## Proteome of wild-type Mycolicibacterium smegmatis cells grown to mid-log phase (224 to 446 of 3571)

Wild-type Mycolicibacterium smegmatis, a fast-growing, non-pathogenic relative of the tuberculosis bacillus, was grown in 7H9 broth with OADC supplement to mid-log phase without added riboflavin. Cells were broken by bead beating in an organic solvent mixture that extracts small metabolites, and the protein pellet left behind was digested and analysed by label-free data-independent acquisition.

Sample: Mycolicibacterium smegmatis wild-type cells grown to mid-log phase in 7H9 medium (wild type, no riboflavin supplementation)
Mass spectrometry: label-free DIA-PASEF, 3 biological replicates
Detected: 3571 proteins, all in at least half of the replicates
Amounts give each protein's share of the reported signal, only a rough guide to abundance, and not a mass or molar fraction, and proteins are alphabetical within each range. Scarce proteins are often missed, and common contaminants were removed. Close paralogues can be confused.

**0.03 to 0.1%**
acsA, Acetyl-coenzyme A synthetase
adhc1, NADP-dependent alcohol dehydrogenase C 1
ahpD, Alkyl hydroperoxide reductase AhpD
alaS, Alanine--tRNA ligase
alc, allantoicase
argS, Arginine--tRNA ligase
aroA, 3-phosphoshikimate 1-carboxyvinyltransferase
aroG, Phospho-2-dehydro-3-deoxyheptonate aldolase AroG
asd, aspartate-semialdehyde dehydrogenase
atpFH, ATP synthase subunit b-delta
atpG, ATP synthase gamma chain
bfrB, Ferritin BfrB
bpa, Bacterial proteasome activator
carB, carbamoyl-phosphate synthase, large subunit
carD, RNA polymerase-binding transcription factor CarD
chdC, Coproheme decarboxylase
dapB, dihydrodipicolinate reductase, N-terminus domain protein
dapB, 4-hydroxy-tetrahydrodipicolinate reductase
dapD, 2,3,4,5-tetrahydropyridine-2,6-dicarboxylate N-succinyltransferase
dnaN, Beta sliding clamp
dprE2, Decaprenylphosphoryl-2-keto-beta-D-erythro-pentose reductase
eda, 2-dehydro-3-deoxyphosphogluconate aldolase/4-hydroxy-2-oxoglutarate aldolase
fbpB, Diacylglycerol acyltransferase/mycolyltransferase Ag85B
folD, Bifunctional protein FolD
ftsZ, cell division protein FtsZ
gcvT, glycine cleavage system T protein
glf, UDP-galactopyranose mutase
glnD, protein-P-II uridylyltransferase
glpX, fructose-1,6-bisphosphatase, class II
gltX, Glutamate--tRNA ligase
glyS, glycyl-tRNA synthetase
groES, Co-chaperonin GroES
grpE, co-chaperone GrpE
guaB1, GMP reductase
hemA, Glutamyl-tRNA reductase
hemD, uroporphyrinogen-III synthase
hemL, Glutamate-1-semialdehyde 2,1-aminomutase
hybA, hydrogenase-2, small subunit
ileS, isoleucyl-tRNA synthetase
ilvA, threonine dehydratase
ilvB, acetolactate synthase, large subunit, biosynthetic type
ilvD, dihydroxy-acid dehydratase
ilvE, Branched-chain-amino-acid aminotransferase
ksgA, dimethyladenosine transferase
leuC, 3-isopropylmalate dehydratase, large subunit
leuS, Leucine--tRNA ligase
lysS, lysyl-tRNA synthetase
metG, methionyl-tRNA synthetase
metZ, O-succinylhomoserine sulfhydrylase
mftD, Pre-mycofactocin synthase
mpa, Proteasome-associated ATPase
MSMEG_0035, FHA domain protein
MSMEG_0076, antigen MTB48
MSMEG_0114, extracellular solute-binding protein, family protein 3
MSMEG_0216, 3-hydroxyacyl-CoA dehydrogenase
MSMEG_0234, metallopeptidase
MSMEG_0400, peptide synthetase
MSMEG_0401, putative non-ribosomal peptide synthase
MSMEG_0402, linear gramicidin synthetase subunit D
MSMEG_0435, allophanate hydrolase subunit 2
MSMEG_0531, putative acyl-CoA dehydrogenase
MSMEG_0537, DUF5313 domain-containing protein
MSMEG_0550, sulfonate binding protein
MSMEG_0599, acyl-CoA synthase
MSMEG_0640, oligopeptide transport ATP-binding protein OppD
MSMEG_0641, binding-protein-dependent transport systems inner membrane component
MSMEG_0779, short-chain dehydrogenase/reductase SDR
MSMEG_0863, short chain dehydrogenase
MSMEG_0900, eptc-inducible aldehyde dehydrogenase
MSMEG_0913, methoxy mycolic acid synthase 1
MSMEG_1033, ribonucleoside-diphosphate reductase, beta subunit
MSMEG_1046, ABC-type molybdenum transport system, ATPase component
MSMEG_1077, Cell entry (Mce) related family protein
MSMEG_1090, Amidase
MSMEG_1130, Uncharacterized protein
MSMEG_1345, transcription antitermination protein NusG
MSMEG_1366, ABC transporter, ATP-binding protein
MSMEG_1543, eptc-inducible aldehyde dehydrogenase
MSMEG_1574, glutamate decarboxylase
MSMEG_1603, Uncharacterized oxidoreductase MSMEG_1603/MSMEI_1564
MSMEG_1604, FAD dependent oxidoreductase
MSMEG_1635, nitroreductase family protein
MSMEG_1642, ABC transporter, ATP-binding protein
MSMEG_1652, O-acetylhomoserine sulfhydrylase
MSMEG_1662, taurine-pyruvate aminotransferase
MSMEG_1683, cytosine/purine/uracil/thiamine/allantoin permease family protein
MSMEG_1684, Primosomal protein
MSMEG_1712, ABC transporter periplasmic-binding protein YtfQ
MSMEG_1735, dihydrolipoamide dehydrogenase
MSMEG_1809, putative thiosulfate sulfurtransferase
MSMEG_1813, propionyl-CoA carboxylase beta chain
MSMEG_1885, 2Fe-2S iron-sulfur cluster binding domain protein
MSMEG_1927, cobyrinic Acid a,c-diamide synthase
MSMEG_1930, DEAD/DEAH box helicase
MSMEG_1954, ABC1 family protein
MSMEG_1981, Deazaflavin-dependent nitroreductase family protein
MSMEG_1996, N5,N10- methylenetetrahydromethanopterin reductase-related protein
MSMEG_2026, short chain dehydrogenase
MSMEG_2116, PTS system, glucose-specific IIBC component
MSMEG_2365, glutamyl-tRNA(Gln) amidotransferase subunit A
MSMEG_2382, 5-carboxymethyl-2-hydroxymuconate delta-isomerase
MSMEG_2408, Aldo-keto reductase MSMEG_2408/MSMEI_2347
MSMEG_2410, putative serine-threonine protein kinase
MSMEG_2528, glycerate kinase
MSMEG_2641, enoyl-CoA hydratase
MSMEG_2695, 35 kDa protein
MSMEG_2728, glutamate transport ATP-binding protein GluA
MSMEG_2731, Uncharacterized protein MSMEG_2731/MSMEI_2664
MSMEG_2739, LGFP repeat protein
MSMEG_2750, iron-dependent repressor IdeR
MSMEG_2978, ABC transporter ATP-binding protein
MSMEG_3058, lipoprotein, nlpa family protein
MSMEG_3106, quinone oxidoreductase
MSMEG_3225, ferredoxin-dependent glutamate synthase 1
MSMEG_3234, integral membrane protein
MSMEG_3255, DoxX subfamily protein, putative
MSMEG_3280, polyamine-binding lipoprotein
MSMEG_3505, 6-aminohexanoate-cyclic-dimer hydrolase
MSMEG_3507, fructose-bisphosphate aldolase class-I
MSMEG_3619, short chain dehydrogenase
MSMEG_3689, sodium:solute symporter
MSMEG_3708, Catalase-related peroxidase
MSMEG_3935, Sigma 54 modulation/S30EA ribosomal protein C-terminal domain-containing protein
MSMEG_3962, lactate 2-monooxygenase
MSMEG_4188, short chain dehydrogenase
MSMEG_4210, secreted protein
MSMEG_4273, integral membrane protein
MSMEG_4287, integral membrane protein
MSMEG_4301, acyl-CoA synthase
MSMEG_4340, NAD/mycothiol-dependent formaldehyde dehydrogenase
MSMEG_4367, Formamidase
MSMEG_4401, phosphonoacetaldehyde hydrolase
MSMEG_4692, Uncharacterized protein MSMEG_4692/MSMEI_4575
MSMEG_4709, enoyl-CoA hydratase
MSMEG_4722, short-chain dehydrogenase
MSMEG_4723, Helicase HerA-like C-terminal domain-containing protein
MSMEG_4752, DUF3618 domain-containing protein
MSMEG_4753, antioxidant, AhpC/TSA family protein
MSMEG_4891, Alkyl hydroperoxide reductase C
MSMEG_4957, homoserine dehydrogenase
MSMEG_4999, bacterial extracellular solute-binding protein, family protein 5
MSMEG_5070, Trypsin
MSMEG_5183, 3-Hydroxyacyl-CoA dehydrogenase
MSMEG_5243, helix-turn-helix motif
MSMEG_5244, two component transcriptional regulatory protein devr
MSMEG_5265, putative cystathionine gamma-synthase
MSMEG_5270, cystathionine beta-synthase
MSMEG_5275, permease of the major facilitator superfamily protein
MSMEG_5435, Putative ligase MSMEG_5435/MSMEI_5285
MSMEG_5538, [NADP+] succinate-semialdehyde dehydrogenase
MSMEG_5571, ABC transporter ATP-binding protein
MSMEG_5676, citrate synthase
MSMEG_5684, phosphoserine aminotransferase, putative
MSMEG_5715, Luciferase-like domain-containing protein
MSMEG_5725, PLP-dependent aminotransferases
MSMEG_5733, universal stress protein family protein
MSMEG_5773, fatty acid desaturase
MSMEG_5774, tRNA-dihydrouridine synthase, putative
MSMEG_5789, Putative thiosulfate sulfurtransferase
MSMEG_6020, D-xylose-binding periplasmic protein
MSMEG_6058, cadmium transporting P-type ATPase
MSMEG_6078, LpqE protein
MSMEG_6092, Lsr2 protein
MSMEG_6105, cell division protein
MSMEG_6193, anion-transporting ATPase
MSMEG_6286, Putative aminotransferase MSMEG_6286/MSMEI_6121
MSMEG_6329, Glycolipid-binding family protein
MSMEG_6353, delta3,5-delta2,4-dienoyl-CoA isomerase
MSMEG_6392, polyketide synthase
MSMEG_6398, antigen 85-A
MSMEG_6409, acyltransferase family protein
MSMEG_6431, Nucleoid-associated protein EspR
MSMEG_6452, [NADP+] succinate-semialdehyde dehydrogenase
MSMEG_6471, glycine/D-amino acid oxidase
MSMEG_6524, ABC Polyamine/Opine/Phosphonate transporter, periplasmic ligand binding protein
MSMEG_6746, oxidoreductase, aldo/keto reductase family protein
MSMEG_6907, MmcI protein
MSMEG_6938, ParB-like partition proteins
mspB, Porin MspB
mtf2, Fatty-acid O-methyltransferase
mtrA, DNA-binding response regulator MtrA
nadE, glutamine-dependent NAD+ synthetase
nusA, transcription termination factor NusA
pafA, Pup--protein ligase
pat, Aromatic amino acid aminotransferase
pheT, phenylalanyl-tRNA synthetase, beta subunit
pknA, serine/threonine protein kinase PknA
pntA, NAD(P) transhydrogenase, alpha subunit
ppc, Phosphoenolpyruvate carboxylase
ppk, polyphosphate kinase
prcB, Proteasome subunit beta
proC, pyrroline-5-carboxylate reductase
proS, Proline--tRNA ligase
prrA, DNA-binding response regulator PrrA
purB, adenylosuccinate lyase
purD, phosphoribosylamine--glycine ligase
purH, bifunctional purine biosynthesis protein PurH
purK, phosphoribosylaminoimidazole carboxylase, ATPase subunit
purL, phosphoribosylformylglycinamidine synthase II
purQ, phosphoribosylformylglycinamidine synthase I
rne, Ribonuclease E
rplD, Large ribosomal subunit protein uL4
rplQ, Large ribosomal subunit protein bL17
rplS, Large ribosomal subunit protein bL19
rplU, Large ribosomal subunit protein bL21
rpmE, Large ribosomal subunit protein bL31
rpmG2, Large ribosomal subunit protein bL33B
rpsT, Small ribosomal subunit protein bS20
sdhB, succinate dehydrogenase, iron-sulfur protein
secD, protein-export membrane protein SecD
serS, Serine--tRNA ligase
thiD, phosphomethylpyrimidine kinase
thiO, glycine oxidase ThiO
thrS, Threonine--tRNA ligase
tpiA, triosephosphate isomerase
trpD, Anthranilate phosphoribosyltransferase
trpS, tryptophanyl-tRNA synthetase
uppS, Decaprenyl diphosphate synthase
uvrA, excinuclease ABC, A subunit
valS, valyl-tRNA synthetase
whiA, Probable cell division protein WhiA
xylB, xylulokinase
zwf, glucose-6-phosphate 1-dehydrogenase